**Drosophila melanogaster RpL32 Large ribosomal subunit protein eL32**

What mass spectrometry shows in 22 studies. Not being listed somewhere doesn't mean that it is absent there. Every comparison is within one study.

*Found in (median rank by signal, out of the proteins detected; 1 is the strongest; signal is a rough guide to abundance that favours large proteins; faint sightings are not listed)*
testis	no. 120 of 5700 (1 study)
prepupa	no. 240 of 6900 (1 study)
male accessory gland	no. 160 of 1500 (1 study)
whole body	no. 460 of 4900 (2 studies, 320 to 600)
S2 cells	no. 280 of 1400 (1 study)
embryo	no. 300 of 1600 (1 study)
S2 cells (Drosophila melanogaster with Cricket paralysis virus)	no. 300 of 1400 (1 study)
head	no. 800 of 5300 (3 studies, 340 to 1000)
flight muscle	no. 570 of 2200 (1 study)
S2R+ cells	no. 840 of 4200 (1 study)
female reproductive tract	no. 570 of 1700 (1 study)
midgut	no. 660 of 1900 (2 studies, 540 to 790)
preblastoderm embryo extract	no. 1600 of 2500 (1 study)
larva	no. 2400 of 5100 (2 studies, 2300 to 2500)

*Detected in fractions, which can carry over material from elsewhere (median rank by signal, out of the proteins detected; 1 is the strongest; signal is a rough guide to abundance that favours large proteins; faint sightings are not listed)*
embryo, nucleus	no. 20 of 3600 (1 study)
Kc167 cells, nucleus	no. 44 of 3600 (1 study)
L2-4 cells, soluble nuclear extract	no. 56 of 3800 (1 study)
L2-4 cells, membranes	no. 61 of 3900 (1 study)
L2-4 cells, final pellet	no. 58 of 3300 (1 study)
L2-4 cells, cytoplasm	no. 76 of 3300 (1 study)
L2-4 cells, chromatin	no. 120 of 3400 (1 study)
S2 cells, lipid droplets	no. 170 of 4100 (1 study)
embryo, nuclear matrix	no. 270 of 1300 (1 study)
brain, mitochondria	no. 570 of 2000 (1 study)

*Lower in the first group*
POLγ exonuclease-deficient mtDNA mutator vs tamas wild-type control [fat body of third instar Drosophila melanogaster larvae]: 1.5-fold (n=4)
P. entomophila infection (16 h) vs uninfected [dissected guts of adult female Drosophila melanogaster]: 1.8-fold (n=5)
Lsp2 knockdown vs control [Drosophila melanogaster prepupae]: 1.6-fold (n=6)